# Bordetella pertussis gloB Hydroxyacylglutathione hydrolase [Q7VUA5]

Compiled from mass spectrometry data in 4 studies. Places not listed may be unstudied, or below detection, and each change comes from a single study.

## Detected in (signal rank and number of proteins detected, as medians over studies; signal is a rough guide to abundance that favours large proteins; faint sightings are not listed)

* cultured cells; no. 390 of 1500 (4 studies, 290 to 550)

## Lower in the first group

* iron-depleted vs iron-replete medium, wild type, in Bordetella pertussis Tohama I cultured in Steiner-Scholte medium: 1.8-fold (n=4)
* iron-depleted vs iron-replete medium, hfq mutant, in Bordetella pertussis Tohama I cultured in Steiner-Scholte medium: 1.6-fold (n=4)